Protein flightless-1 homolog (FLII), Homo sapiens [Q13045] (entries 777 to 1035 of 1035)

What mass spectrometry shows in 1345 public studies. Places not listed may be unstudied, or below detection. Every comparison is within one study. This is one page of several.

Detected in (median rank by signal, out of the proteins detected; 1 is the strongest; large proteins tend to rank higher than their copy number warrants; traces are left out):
* occipital cortex: #2500 of 3800 (1 study)
* BeWo b30 cells: #2700 of 4000 (1 study)
* iPSC-derived midbrain dopaminergic neurons: #3500 of 6800 (2 studies, 3200 to 3900)
* double-positive cells: #3300 of 5800 (1 study)
* iPSC-derived midbrain progenitor cells: #3600 of 6700 (1 study)
* blastocyst: #3300 of 5800 (1 study)
* naive pluripotent stem cells: #2900 of 4300 (1 study)
* neurons: #3400 of 5800 (1 study)

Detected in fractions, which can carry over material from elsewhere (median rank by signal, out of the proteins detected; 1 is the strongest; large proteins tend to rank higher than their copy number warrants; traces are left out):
* fibroblasts, cytosol: #130 of 6100 (1 study)
* fibroblasts, cytosol (Homo sapiens with Murine respirovirus): #140 of 5900 (1 study)
* primary NK cells, extracellular vesicles: #98 of 1700 (1 study)
* MDA-MB-231 cells, sheddome supernatant: #170 of 2100 (1 study)
* THP-1 macrophages, culture medium: #130 of 1200 (1 study)
* iPSC-derived cardiac fibroblast matrix, decellularized extracellular matrix: #330 of 5700 (1 study)
* aorta, anion exchange late peak: #210 of 1700 (1 study)
* HCT116 cells, cytoplasm: #300 of 2700 (1 study)
* blood plasma, extracellular vesicles: #310 of 2700 (2 studies, 97 to 530)
* Huh7 cells, cytoplasm: #500 of 5700 (1 study)
* fibroblasts, organelles (Homo sapiens with Murine respirovirus): #540 of 6700 (1 study)
* KOPN-8 cells, cell surface: #330 of 2100 (1 study)
* fibroblasts, organelles: #590 of 6700 (1 study)
* H1299 cells, nuclear inclusions: #420 of 3300 (1 study)
* PNT2 cells, membranes: #400 of 3000 (1 study)
* neutrophils, cytosol: #290 of 1500 (1 study)
* fibroblasts, nucleus: #610 of 6600 (1 study)
* BEL-1 cells, cell surface: #360 of 2300 (1 study)
* BxPC-3 cells, extracellular vesicles (Homo sapiens with Rattus norvegicus): #240 of 960 (1 study)
* fibroblasts, nucleus (Homo sapiens with Murine respirovirus): #630 of 6600 (1 study)
* Jurkat cells, extracellular vesicles: #530 of 4600 (1 study)
* virions (Zaire ebolavirus with Homo sapiens): #480 of 3300 (1 study)
* Huh7 cells, nucleus: #550 of 4200 (1 study)
* MOLM-14 cells, extracellular vesicles: #450 of 2800 (1 study)
* aorta, whole extract: #380 of 2000 (1 study)
* L363 cells, cell surface: #520 of 3000 (1 study)
* keratinocytes, integrin adhesion complexes: #370 of 1500 (1 study)
* MCF-7 cells, extracellular vesicles: #460 of 2000 (1 study)
* MIA PaCa-2 cells, soluble fraction: #460 of 2000 (1 study)
* bronchoalveolar lavage fluid, depleted of abundant proteins: #440 of 1700 (1 study)
* BV-173 cells, cell surface: #540 of 2500 (1 study)
* LNCaP cells, extracellular vesicles: #670 of 3800 (1 study)
* HAP1 cells, nucleus: #530 of 2400 (1 study)
* MDA-MB-231 cells, culture medium: #590 of 3000 (1 study)
* liver, RIPA-soluble fraction: #520 of 2200 (1 study)
* brain microvascular endothelial cells, extracellular vesicles: #600 of 2900 (1 study)
* BxPC-3 cells, extracellular vesicles: #690 of 3600 (2 studies, 42 to 1300)
* AC16 cells, extracellular vesicles: #510 of 2000 (1 study)
* HS-5 cells, culture medium: #500 of 1900 (1 study)
* SUP-B15 cells, cell surface: #560 of 2300 (1 study)
* K562 cells, NP-40-soluble fraction: #860 of 5400 (1 study)
* EBV B lymphoblastoid cells, cell surface: #630 of 2700 (1 study)
* TOM-1 cells, cell surface: #580 of 2300 (1 study)
* angular gyrus, sarkosyl-insoluble fraction: #1100 of 7500 (1 study)
* cancer-associated fibroblasts, culture medium: #840 of 4100 (1 study)
* REH cells, cell surface: #630 of 2300 (1 study)
* pancreatic cancer cell lines, culture medium: #850 of 4100 (1 study)
* RPE1 cells, chromatin: #900 of 4600 (1 study)
* SK-BR-3 cells, membranes: #660 of 2500 (1 study)
* glioblastoma cells, culture medium: #650 of 2400 (1 study)
* colorectal cancer cell lines, culture medium: #860 of 4100 (1 study)
* RPMI 8226 cells, cell surface: #790 of 3400 (1 study)
* metastatic melanoma tissue, extracellular vesicles: #1100 of 6000 (1 study)
* ARH-77 cells, cell surface: #690 of 2500 (1 study)
* engineered vascular tissue, ECM-enriched extract (guanidine): #1200 of 7800 (1 study)
* AMO-1 cells, cell surface: #770 of 3000 (2 studies, 650 to 890)
* RS4;11 cells, cell surface: #720 of 2600 (1 study)
* MM.1S cells, cell surface: #790 of 2900 (1 study)
* cerebral cortex, synaptoneurosomes: #1100 of 5400 (1 study)
* lung cancer cell lines, culture medium: #970 of 4100 (1 study)
* cerebral cortex, microvessels: #1200 of 6100 (1 study)
* iPSC-derived astrocytes, extracellular vesicles (Homo sapiens with JC polyomavirus): #940 of 3600 (1 study)
* NCI-H358 cells in decellularized lung scaffold, extracellular matrix extract (Homo sapiens with Rattus norvegicus): #850 of 3000 (1 study)
* HCT116 cells, nucleus: #1100 of 4700 (1 study)
* myoblasts, membranes: #890 of 3000 (1 study)
* foreskin fibroblasts, cytoplasm: #1300 of 5900 (1 study)
* BLaER1 cells, chromatin: #1200 of 4800 (1 study)
* HEK293 cells, cytosol: #1000 of 3500 (1 study)
* HBEC34-KT cells, culture medium: #1200 of 5000 (1 study)
* HEK293T cells, microsomes: #1400 of 6400 (1 study)
* HEK293T cells, REEP5-positive ER membrane vesicles: #1100 of 3700 (1 study)
* engineered vascular tissue, soluble extract: #1700 of 8100 (1 study)
* MDA-MB-231 cells, nucleus: #1400 of 4600 (1 study)
* spinal cord, synaptoneurosomes: #1600 of 5500 (1 study)
* glioblastoma cells, mitochondria-associated membranes: #2000 of 7500 (1 study)
* IMR-90 cells, soluble fraction: #2000 of 7100 (1 study)
* IMR-90 cells, insoluble fraction: #2000 of 7300 (1 study)
* A549 cells, early endosomes (Homo sapiens with Influenza A virus): #2100 of 7400 (1 study)

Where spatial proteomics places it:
* nucleus: MRC-5 cells, CFBE41o- cells

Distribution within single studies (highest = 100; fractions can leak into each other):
* thyroid cancer cells 100, pleura cancer cell lines 95, kidney cancer cell lines 86, biliary tract cancer cell lines 71, down to bone cancer cell lines 22
* hepatic stellate cells 100, Kupffer cells 92, liver sinusoidal endothelial cells 67, hepatocytes 35
* foreskin fibroblasts 100, induced pluripotent stem cells 47, embryoid bodies 29
* foreskin fibroblasts 100, embryonic stem cells 48, embryoid bodies 43
* foreskin fibroblasts 100, embryoid bodies 63, embryonic stem cells 55
* KOPN-8 cells cell surface 100, BEL-1 cells cell surface 86, SUP-B15 cells cell surface 60, EBV B lymphoblastoid cells cell surface 54, down to SEM cells cell surface 32
* SKM-1 cells 100, OCI-AML2 cells 99, THP-1 cells 97, MOLM-13 cells 88, down to UT-7 cells 32
* SU.86.86 cells 100, TT cells 69, COR-L24 cells 42, KYSE-270 cells 32
* foreskin fibroblasts 100, 2102Ep cells 32, embryonic stem cells 16
* PNT2 cells membranes 100, SK-BR-3 cells membranes 51, Caco-2 cells membranes 9
* HUVEC 100, iPSC-derived endothelial cells 48, induced pluripotent stem cells 23
* fractions of trophectoderm stem cells: nanovesicles 100, whole 87, extracellular vesicles 38
* CAL-33 cells 100, Jurkat cells 76, SK-N-AS cells 53, HEK293T cells 42
* stromal vascular fraction 100, white adipose tissue 54, adipocytes 30
* RPE1 cells 100, HCT116 cells 73, U2OS cells 69, HEK293T cells 48
* SNU-387 cells 100, SNU-182 cells 83, HLF cells 75, Hep3B cells 59, down to PLC/PRF/5 cells 39
* NCI-H1975 cells 100, BLM cells 78, SK-MEL-147 cells 75, Jurkat cells 69, down to K562 cells 36
* Panc 10.05 cells 100, PANC-1 cells 70, HPAC cells 67, SW1990 cells 67, down to MIA PaCa-2 cells 42
* SNU-387 cells 100, SNU-182 cells 83, HLF cells 75, PH5CM-LTb1 cells 62, down to PLC/PRF/5 cells 39
* SK-OV-3 cells 100, IGROV1 cells 79, JHOC-5 cells 67, ES-2 cells 66, down to A2780 cells 33
* NOMO-1 cells 100, MOLM-16 cells 57, K562 cells 39
* fractions of MDA-MB-231 cells: small extracellular vesicles 100, blebbisomes 86, motile vesicles 68, large extracellular vesicles 39

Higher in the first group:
* triple-negative breast tumor vs matched adjacent non-tumor tissue, in surgically resected breast tissue from patients with triple-negative breast cancer: 1.8× (n=9)
* SARS-CoV-2 infection (24 h) vs mock, in human Calu-3 cells: 1.7× (n=3)
* differentiated cells vs stem cells, in differentiated epithelial cells of human colon organoids grown in vitro vs stem cells of human colon organoids grown in vitro: 1.5× (n=3)
* neoplastic parenchyma vs histologically healthy acinar parenchyma, in microdissected parenchymal regions of pancreas from pancreatic ductal adenocarcinoma patients: 1.6× (n=9)
* MG132 vs untreated, in wild type, in mitochondria isolated from human HEK293 cells: 2.1× (n=3)
* 25 µM mitragynine (24 h) vs DMSO vehicle, in human HT-29 colorectal adenocarcinoma cells: 1.6× (n=5)
* ATG12 knockout vs wild type, in day-12 induced neurons derived from human H9 embryonic stem cells: 1.3× (n=3)
* day 40 neurons vs undifferentiated iPSCs, in human iPSC-derived NGN2-induced glial-free excitatory neurons (igNeurons) differentiated from iPSCs: 1.5× (n=3)
* day 60 vs day 5 of maturation, cTnC D65A mutant, in human iPSC-derived cardiomyocytes: 2.6× (n=3)
* iPSC-derived endothelial cells (day 21) vs undifferentiated iPSCs, in human iPSC-derived endothelial cells vs human induced pluripotent stem cells: 2.1× (n=3)
* day 4 of differentiation vs day 0 iPSCs, in human Ff-I01 iPSCs differentiated into hepatocyte-like cells in 2D culture: 1.5× (n=2)
* day 9 of differentiation vs day 0 iPSCs, in human Ff-I01 iPSCs differentiated into hepatocyte-like cells in 2D culture: 1.5× (n=3)
* day 11 of differentiation vs day 0 iPSCs, in human Ff-I01 iPSCs differentiated into hepatocyte-like cells in 2D culture: 1.6× (n=3)
* day 13 of differentiation vs day 0 iPSCs, in human Ff-I01 iPSCs differentiated into hepatocyte-like cells in 2D culture: 1.6× (n=3); this study has 2 more such comparisons
* lymphocyte-rich hepatocellular carcinoma vs adjacent normal tissue, in formalin-fixed paraffin-embedded liver tissue from patients with hepatocellular carcinoma: 2.4× (n=13)
* severe alcohol-related hepatitis vs healthy liver, in RIPA-soluble protein fraction of human liver tissue: 1.8× (n=11)
* severe alcohol-related hepatitis vs alcohol-related cirrhosis, in RIPA-soluble protein fraction of human liver tissue: 1.9× (n=12)
* 10 nM R1881 vs ethanol vehicle, in human LNCaP cells grown in charcoal-stripped serum medium: 1.8× (n=3)
* pancreatic ductal adenocarcinoma vs normal, in formalin-fixed paraffin-embedded pancreas tissue from people: 3.1× (n=9)
* 12 h after enzymatic dissociation vs undissociated monolayer, in human induced pluripotent stem cell-derived retinal pigment epithelium monolayers: 1.5× (n=3)
* 48 h after enzymatic dissociation vs undissociated monolayer, in human induced pluripotent stem cell-derived retinal pigment epithelium monolayers: 1.6× (n=3)
* 7 days after wounding vs 1 day after wounding, in full-thickness skin biopsies from leg wounds of healthy older adults: 1.4× (n=14)
* periprosthetic joint infection vs non-infectious arthroplasty failure, in sonicate fluid from arthroplasty components removed at revision surgery from people: 1.8× (n=24)
* TNF plus cycloheximide (4 h) vs before treatment, in culture supernatant of human THP-1 cells: 2.7× (n=4)
* H2O2 (20 min) vs untreated, in chromatin fraction of human U2OS cells: 1.5× (n=4)

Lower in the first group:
* EBV infection (28 days) vs uninfected, in primary B cells isolated from human peripheral blood and cultured: 1.4× (n=3)
* BT-549 triple-negative breast cancer cells vs non-tumorigenic MCF-10A cells, in human BT-549 breast cancer cells vs human MCF-10A breast epithelial cells: 1.7× (n=9)
* day 25 vs day 0 of differentiation, in human cerebral organoids derived from stem cells: 1.4× (n=4)
* 30 days of differentiation vs undifferentiated stem cells, in human neocortex-derived neuroepithelial stem cell cultures: 1.8× (n=3)
* 60 days of differentiation vs undifferentiated stem cells, in human neocortex-derived neuroepithelial stem cell cultures: 2.4× (n=3)
* 90 days of differentiation vs undifferentiated stem cells, in human neocortex-derived neuroepithelial stem cell cultures: 2.2× (n=3)
* 120 days of differentiation vs undifferentiated stem cells, in human neocortex-derived neuroepithelial stem cell cultures: 2.4× (n=2)
* embryoid bodies vs iPSCs, in embryoid bodies differentiated from human hi12 iPSCs vs human hi12 induced pluripotent stem cells: 1.6× (n=3)
* invasive carcinoma vs FOXJ1-negative epithelium, in laser-microdissected epithelial cells from human fallopian tube lesions and high-grade serous carcinoma: 1.6× (n=6)
* LYN knockout vs wild type, in secreted proteins in serum-free conditioned medium of human HS-5 bone marrow stromal cells: quantified only in LYN WT (n=3)
* day 6 vs day 0 of neuronal differentiation, in H9 human embryonic stem cells differentiating into induced neurons by NGN2 induction: 1.5× (n=2)
* day 8 vs day 0 of neuronal differentiation, in H9 human embryonic stem cells differentiating into induced neurons by NGN2 induction: 1.4× (n=2)
* day 10 vs day 0 of neuronal differentiation, in H9 human embryonic stem cells differentiating into induced neurons by NGN2 induction: 1.6× (n=2)
* day 12 vs day 0 of neuronal differentiation, in H9 human embryonic stem cells differentiating into induced neurons by NGN2 induction: 1.8× (n=2)
* iPSC 201B7 vs parental dermal fibroblasts, in human induced pluripotent stem cells 201B7 vs human dermal fibroblasts HDF1388 in culture: 1.8× (n=3)
* ATP6V1E1 knockdown vs non-targeting control, in lysosomes isolated by Lyso-IP from human K562 CRISPRi cells (total lysosomal extract): 1.7× (n=3)
* differentiation day 1 (24 h) vs proliferating myoblasts (day -1), in immortalized human KM155C25 skeletal muscle satellite cells: 1.3× (n=3)
* differentiation day 2 (48 h) vs proliferating myoblasts (day -1), in immortalized human KM155C25 skeletal muscle satellite cells: 1.4× (n=3)
* interferon gamma (M1 polarisation) vs M-CSF-only control, in surface proteins of human monocyte-derived macrophages differentiated in culture from CD14+ blood monocytes: 1.9× (n=2)
* 500 nM brequinar (7 days) vs DMSO, in human PaTu-8902 pancreatic cancer cells: 1.4× (n=3)
* JNJ-64619178 plus indisulam (96 h) vs DMSO, in human PSN1 pancreatic cancer cells: 1.6× (n=8)
* primary ciliary dyskinesia vs cystic fibrosis before therapy, in sputum of adults and adolescents: 1.5× (n=29)
* FB23-2 (8 µM, 24 h) vs DMSO, in patient-derived SU-DIPGXIII diffuse midline glioma cells: 1.8× (n=3)

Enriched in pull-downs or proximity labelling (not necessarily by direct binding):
* p62 pull-down vs IgG control, untreated cells, in anti-p62 immunoprecipitates from human A549 cells vs IgG control immunoprecipitates from human A549 cells: 21× (n=4)
* PRPF31-TurboID pull-down vs vector control, in streptavidin pull-downs of biotinylated proteins from human AGS cells expressing TurboID: 2.8× (n=2, technical repeats)
* HA-Ub-PA probe pull-down vs no-probe control, in anti-HA pull-downs of lysate from human BT549 breast cancer cells: 2.8× (n=2)
* HA-Ub-VME probe pull-down vs no-probe control, in anti-HA pull-downs of lysate from human BT549 breast cancer cells: 2.8× (n=2)
* RAF1 catalytic domain-TurboID vs GFP-TurboID, both in full medium, in streptavidin pull-downs of biotinylated proteins from human cells with doxycycline-inducible TurboID fusions: 2.1× (n=3)
* RAF1 catalytic domain-TurboID vs GFP-TurboID, both amino acid starved for 30 min, in streptavidin pull-downs of biotinylated proteins from human cells with doxycycline-inducible TurboID fusions: 2.2× (n=3)
* 2E7 antibody pull-down vs control IgG pull-down, both with in situ crosslinking, in antibody pull-downs from live cultured human cells: quantified only in 2E7 crosslinked (n=2)
* LNA phosphorothioate SSO pull-down vs beads alone, in streptavidin bead pull-downs from lysates of differentiated human KM571 muscle cells: 5.7× (n=3)
* 2'MOE phosphorothioate SSO pull-down vs beads alone, in streptavidin bead pull-downs from lysates of differentiated human KM571 muscle cells: 5.2× (n=3)
* tcDNA phosphorothioate SSO pull-down vs beads alone, in streptavidin bead pull-downs from lysates of differentiated human KM571 muscle cells: 8.3× (n=3)
* tcDNA TSB-C1 pull-down vs beads alone, in streptavidin bead pull-downs from lysates of differentiated human KM571 muscle cells: 7.9× (n=3)
* tcDNA TSB-T3 pull-down vs beads alone, in streptavidin bead pull-downs from lysates of differentiated human KM571 muscle cells: 8× (n=3)
* PIH1D1 BioID vs EGFP BioID, with FBS, in streptavidin pull-downs of BioID-labelled proteins from human Flp-In T-REx 293 cells: 2.4× (n=3)
* ADAR1 p110 wild-type bait vs GFP control bait, no interferon, in tagged-bait pull-downs from human Flp-In T-REx 293 cells: quantified only in p110 WT untreated (n=3)
* ADAR1 p110 wild-type bait vs GFP control bait, interferon treated, in tagged-bait pull-downs from human Flp-In T-REx 293 cells: quantified only in p110 WT IFN (n=3)
* ADAR1 p150 wild-type bait vs GFP control bait, interferon treated, in tagged-bait pull-downs from human Flp-In T-REx 293 cells: quantified only in p150 WT IFN (n=3)
* RNA1.2 sense probe vs antisense probe, in lncRNA RAP-MS pull-downs from human foreskin fibroblasts lytically infected with HCMV Toledo: quantified only in RNA1.2 sense (n=2)
* IQGAP3 promoter region 1 DNA pull-down vs control pull-down, in biotinylated DNA pull-downs from nuclear extracts of human glioblastoma stem cells: 8.2× (n=2)
* IQGAP3 promoter region 2 DNA pull-down vs control pull-down, in biotinylated DNA pull-downs from nuclear extracts of human glioblastoma stem cells: 8.5× (n=2)
* GFP-METTL9 pull-down vs GFP alone, in GFP-Trap pull-downs from human HEK-293 T-REx Flp-In cells: 55× (n=3)
* BioID2-RPA3 pull-down vs parental cells without bait, untreated, in streptavidin pull-downs of biotinylated proteins from human HEK293 Flp-In T-REx cells: quantified only in RPA3 untreated (n=3)
* GFP-MGF360-21R pull-down vs GFP alone, in anti-GFP pull-downs from human HEK293 cells infected with ASFV: quantified only in MGF360-21R (n=3)
* APEX-ABCC4 vs knockout cells without APEX construct, DMSO-treated, in streptavidin pull-downs of APEX-ABCC4 proximity labeling in ABCC4-knockout HEK293 cells: quantified only in ABCC4 DMSO (n=2)
* EGFP-MAST1 truncation mast27 pull-down vs EGFP alone, in GFP-Trap pull-downs from human HEK293 cells overexpressing EGFP-tagged constructs: 9.9× (n=3)
* EGFP-MAST1 truncation mast116 pull-down vs EGFP alone, in GFP-Trap pull-downs from human HEK293 cells overexpressing EGFP-tagged constructs: 9.2× (n=3)
* eGFP-FAN1 pull-down vs parental cells without GFP-FAN1, in GFP-Trap pull-downs from nuclear-enriched extracts of human HEK293 Flp-In T-REx cells: quantified only in eGFP-FAN1 bait (n=4)
* CPOX-HA pull-down vs mock, in anti-HA pull-downs from human HEK293 cells: 6.6× (n=4)
* wild-type 3xFLAG-RPAP3 pull-down vs empty FLAG vector, in anti-FLAG pull-downs from human HEK293T cells: quantified only in RPAP3 WT (n=3)
* AKAP2 pull-down vs empty vector pull-down, in Strep-Tactin pull-downs from human HEK293T cells: quantified only in AKAP2 bait (n=3)
* MCP-HSF1-VIRF2 pull-down vs unfused MCP pull-down, in anti-FLAG pull-downs from human HEK293T cells expressing dCas9 and a CXCR4-targeting gRNA: quantified only in HSF1-VIRF2 (n=4)
* MCP-VIRF2-HSF1 pull-down vs unfused MCP pull-down, in anti-FLAG pull-downs from human HEK293T cells expressing dCas9 and a CXCR4-targeting gRNA: quantified only in VIRF2-HSF1 (n=4)
* MCP-MLLx3-HSF1 pull-down vs unfused MCP pull-down, in anti-FLAG pull-downs from human HEK293T cells expressing dCas9 and a CXCR4-targeting gRNA: quantified only in MLLx3-HSF1 (n=4)
* MCP-HSF1-BEL1 pull-down vs unfused MCP pull-down, in anti-FLAG pull-downs from human HEK293T cells expressing dCas9 and a CXCR4-targeting gRNA: quantified only in HSF1-BEL1 (n=4); this study has 4 more such comparisons
* anti-AAK1 IP from wild-type vs AAK1 knockout cells, in anti-AAK1 immunoprecipitates from human hTERT RPE1 cells: 9.8× (n=4)
* CDK5RAP2 pull-down vs no-antibody control, both nocodazole-treated, in centrosome-bait immunoprecipitates from iPSC-derived human neural stem cells (day 15): quantified only in CDK5RAP2 nocodazole (n=4)
* anti-ER pull-down vs rabbit IgG, both DMSO-treated, in RIME pull-downs from human MCF7 cells: 2.9× (n=4)
* anti-ER pull-down vs rabbit IgG, both Nutlin-treated, in RIME pull-downs from human MCF7 cells: 6.1× (n=4)
* GFP-PRICKLE1 pull-down vs GFP alone, in anti-GFP pull-downs from human MDA-MB-231 breast cancer cells stably expressing GFP or GFP-PRICKLE1: quantified only in GFP-PRICKLE1 (n=2)
* MFN2 pull-down vs IgG control pull-down, in wild-type cells, in anti-MFN2 immunoprecipitations from human MShef11 embryonic stem cells vs anti-IgG control immunoprecipitations from human MShef11 embryonic stem cells: 4× (n=3)
* mouse anti-ITM2B pull-down vs mouse IgG control, in anti-ITM2B immunoprecipitates from post-mortem human retina: quantified only in Mouse anti-ITM2B (n=3, technical repeats)
* TurboID-TRIM52 pull-down vs TurboID-EGFP pull-down, both untreated, in streptavidin pull-downs of biotinylated proteins from human RKO cells expressing TurboID-TRIM52 vs streptavidin pull-downs of biotinylated proteins from human RKO cells expressing TurboID-EGFP: 9.3× (n=3)
* APEX2-CCNF biotinylation with biotin-phenol vs without biotin-phenol, in streptavidin pull-downs from human SH-SY5Y cells stably expressing myc-APEX2-CCNF: quantified only in with biotin-phenol (n=3)
* GFP-FAM111A wild type with doxycycline vs no doxycycline, in GFP-Trap pull-downs from human U2OS cells with doxycycline-inducible GFP-FAM111 constructs: 2.3× (n=3)
* TurboID-RPA2 with blue light vs TurboID-mCherry-Cry2 with blue light, in streptavidin pull-downs of biotinylated proteins from human U-2 OS cells expressing TurboID-RPA2-mCherry-Cry2 vs streptavidin pull-downs of biotinylated proteins from human U-2 OS cells expressing TurboID-mCherry-Cry2: 2.5× (n=6, technical repeats)
* RPA70 pull-down vs IgG control, in anti-RPA70 immunoprecipitates from FACS-sorted G1-phase human U-2 OS FUCCI cells vs anti-IgG control immunoprecipitates from FACS-sorted G1-phase human U-2 OS FUCCI cells: quantified only in RPA70 IP (n=4)
* Cav-1 pull-down vs IgG isotype control pull-down, in anti-Cav-1 pull-downs from human XG-21 myeloma cells vs anti-IgG isotype control pull-downs from human XG-21 myeloma cells: quantified only in Cav-1 IP (n=5)

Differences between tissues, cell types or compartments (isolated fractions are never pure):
* embryonal carcinoma cells vs foreskin fibroblasts, in Homo sapiens: 2.4× lower (n=3)
* primary adipocytes vs stromal vascular fraction, in Homo sapiens: 3.4× lower (n=7)
* anion exchange early peak vs protein extract, in guanidine-HCl extracts of thoracic aortic aneurysm tissue from patients: 2.8× higher (n=3)
* immune-enriched vs tumor-enriched cellular neighborhood, in archival FFPE triple-negative breast cancer tissue, laser-microdissected cellular neighborhoods: 2.6× higher (n=4)
* isolated cerebral vessels vs bulk cortical tissue, in cortical brain tissue of healthy adult humans: 3.6× higher (n=4)
* supermeres vs extracellular vesicle pellet, 2D culture, in conditioned medium of human DiFi colorectal cancer cells: 5.2× lower (n=3)
* supermeres vs extracellular vesicle pellet, 3D culture, in conditioned medium of human DiFi colorectal cancer cells: quantified only in EV pellet 3D (n=3)
* embryonic stem cells vs foreskin fibroblasts, in Homo sapiens: 5.7× lower (n=3)
* fibroblasts vs embryonic stem cells, in Homo sapiens: 2.2× higher (n=3)
* fibroblastic focus vs adjacent alveoli, in Homo sapiens: 2.1× lower (n=6)
* fibroblasts vs iPSCs, in Homo sapiens: 2.1× higher (n=3)
* foreskin fibroblasts vs H9 embryonic stem cells, in Homo sapiens: 2.1× higher (n=3)
* foreskin fibroblasts vs HS980 embryonic stem cells, in Homo sapiens: 1.8× higher (n=3)
* microsomes vs cell lysate, in human HEK293T cells expressing cleavable epitope-tagged SEC61b: 1.3× lower (n=3)
* hepatic stellate cells vs hepatocytes, in Homo sapiens: 3× higher (n=3)
* HT-29 cells vs iPSCs, in Homo sapiens: 1.5× higher (n=3)
* HUVECs vs iPSCs, in Homo sapiens: 3.6× higher (n=3)
* neurites vs somata, wild-type ZNF804A, in Homo sapiens iPSC-derived cortical neurons: 2× higher (n=5)
* liver sinusoidal endothelial cells vs hepatocytes, in Homo sapiens: 1.9× higher (n=3)
* monocytes vs CD8+ T cells, in Homo sapiens: 2× higher (n=4)
* stroma vs tumor epithelium, in Homo sapiens: 1.5× lower (n=15)
* PC3 vs 22RV1 cells, both vehicle controls in full medium, in Homo sapiens: 3.7× higher (n=2)
* small membrane-bound remnants vs cell lysate, in human SW480 colorectal cancer cells: 1.7× higher (n=3)
* fibroblast-like synoviocytes vs mesenchymal stromal cells, in Homo sapiens: 1.5× lower (n=5)
* extracellular vesicles vs whole cell lysate, in Homo sapiens trophectoderm stem cells: 2× lower (n=6)
* whole adipose tissue vs stromal vascular fraction, in Homo sapiens: 1.8× lower (n=7)

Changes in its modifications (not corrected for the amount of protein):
* S406 phosphorylation (Q13045): 30 min anti-IgM stimulation vs unstimulated, both with DMSO solvent, in human BL-2 Burkitt lymphoma cells: 1.4× lower (n=2)
* S406 phosphorylation (Q13045): vvDD-IL2 vaccinia virus infection vs mock, in human PANC-1 pancreatic carcinoma cells: 1.3× lower (n=4)
* S406 phosphorylation (Q13045): DYRK1B-SFB overexpression (doxycycline, 36 h) vs DYRK1B control line, in human RPE1 epithelial cells: 6.6× higher (n=2)
* S436 phosphorylation (Q13045): MRTX1257 (24 h) vs DMSO, in human NCI-H358 lung cancer cells: 2.8× lower (n=4)
* S436 phosphorylation (Q13045): doxycycline-induced KRAS G12D vs vehicle, in human iPSC-derived alveolar epithelial type 2 cells carrying doxycycline-inducible KRAS G12D: 1.5× higher (n=4)
* S436 phosphorylation (Q13045): DYRK1A(WT)-SFB overexpression vs parental, in human RPE-1 retinal pigment epithelial cells: 1.4× lower (n=4)
* S436 phosphorylation (Q13045): kinase-dead DYRK1A(K188R)-SFB vs wild-type DYRK1A-SFB overexpression, in human RPE-1 retinal pigment epithelial cells: 1.4× higher (n=4)
* S436 phosphorylation (Q13045): MRTX1257 (24 h) vs DMSO, in human SW837 colorectal cancer cells: 1.4× lower (n=4)
* S436 phosphorylation (Q13045): roscovitine (10 µM, 48 h) vs DMSO, in human U2OS cells: 1.4× higher (n=3)
* S856 phosphorylation (Q13045): MRTX1257 (72 h) vs DMSO, in human NCI-H358 lung cancer cells: 2.5× lower (n=4)
* S856 phosphorylation (Q13045): PIM3 overexpression vs control, in human liver cancer cells: 1.8× higher (n=3)
* S856 phosphorylation (Q13045): 10% serum (10 min) vs untreated, in human ML-1 cells: 1.8× lower (n=4)
* S856 phosphorylation (Q13045): cisplatin for 24 h vs untreated, V5-CT45 cells, in human OVCAR5 ovarian cancer cells: 1.9× lower (n=4)
* S856 phosphorylation (Q13045): vvDD-IL2 vaccinia virus infection vs mock, in human PANC-1 pancreatic carcinoma cells: 1.3× lower (n=4)
* S856 phosphorylation (Q13045): DYRK1B-SFB overexpression (doxycycline, 36 h) vs DYRK1B control line, in human RPE1 epithelial cells: 1.7× lower (n=2)
* S856 phosphorylation (Q13045): DYRK1A(WT)-SFB overexpression vs parental, in human RPE-1 retinal pigment epithelial cells: 2.2× lower (n=4)
* S856 phosphorylation (Q13045): kinase-dead DYRK1A(K188R)-SFB vs wild-type DYRK1A-SFB overexpression, in human RPE-1 retinal pigment epithelial cells: 1.5× higher (n=4)
* S856 phosphorylation (Q13045): 4 days vs 0 min of differentiation, in human pluripotent stem cells differentiating into cerebral organoids: 1.3× lower (n=4)
* S856 phosphorylation (Q13045): LB-100 (4 µM, 12 h) vs untreated, in human SW-480 colorectal adenocarcinoma cells: 1.7× higher (n=4)
* S856 phosphorylation (Q13045): MRTX1257 (72 h) vs DMSO, in human SW837 colorectal cancer cells: 2.1× lower (n=4)
* S856 phosphorylation (Q13045): hypoxia and glucose deprivation vs normoxia and glucose-replete, in human T24 bladder cancer cells: 2.2× lower (n=3)
* S856 phosphorylation (Q13045): ETC-159 (56 h) vs vehicle, in orthotopic xenograft tumours of human HPAF-II pancreatic cancer cells in NSG mice: 2.3× lower (n=5)
* S860 phosphorylation (Q13045): 10% serum (10 min) vs untreated, in human cardiac myocytes (HCM) in culture: 7.1× lower (n=4)
* T4 phosphorylation (Q13045): 10% serum (10 min) vs untreated, in human HaCaT cells: 6.4× higher (n=4)
* T878 phosphorylation (Q13045): 10% serum (10 min) vs untreated, in human ML-1 cells: 37× lower (n=4)
* Y737 phosphorylation (Q13045): 10% serum (10 min) vs untreated, in human cardiac myocytes (HCM) in culture: 2.6× higher (n=4)
* Y946 phosphorylation (Q13045): 30 min anti-IgM stimulation vs unstimulated, both with DMSO solvent, in human BL-2 Burkitt lymphoma cells: 2.4× higher (n=2)
* Y946 phosphotyrosine (Q13045): BTK L528W vs wild-type BTK, both DMSO-treated, in human TMD8 lymphoma cells expressing BTK: 2.6× higher (n=2)
* Y946 phosphotyrosine (Q13045): pirtobrutinib vs DMSO in wild-type BTK cells, in human TMD8 lymphoma cells expressing BTK: 2× higher (n=2)
* Y946 phosphotyrosine (Q13045): pirtobrutinib vs DMSO in BTK L528W cells, in human TMD8 lymphoma cells expressing BTK: 1.4× higher (n=3)